== V5HF90 (putative alternative splicing factor, partial), Ixodes ricinus ==

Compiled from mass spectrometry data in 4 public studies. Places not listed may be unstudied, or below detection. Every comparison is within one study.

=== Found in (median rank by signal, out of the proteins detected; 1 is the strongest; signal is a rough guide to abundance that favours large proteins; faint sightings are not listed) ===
• eggs [rank 89 of 210 (1 study)]
• midgut [rank 180 of 800 (3 studies, 180 to 400)]

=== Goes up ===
• 4 days after detachment vs unfed, in midgut of adult female Ixodes ricinus ticks: 4.7x (n=3)
• 6 days after detachment vs unfed, in midgut of adult female Ixodes ricinus ticks: 3.9x (n=3)
• 11 days after detachment vs unfed, in midgut of adult female Ixodes ricinus ticks: 4.3x (n=3)

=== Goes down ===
• 3 days of feeding vs unfed, in midgut of adult female Ixodes ricinus ticks: quantified only in Unfed (n=3)